**Large ribosomal subunit protein uL4m (yml6) in Neurospora crassa**

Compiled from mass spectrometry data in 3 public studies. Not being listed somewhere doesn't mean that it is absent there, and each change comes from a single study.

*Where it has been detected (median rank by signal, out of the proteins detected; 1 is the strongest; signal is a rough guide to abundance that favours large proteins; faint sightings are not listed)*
cultured cells	rank 1300 of 3200 (2 studies, 830 to 1800)
mycelium	rank 1400 of 3600 (1 study)
conidia	rank 2000 of 3600 (1 study)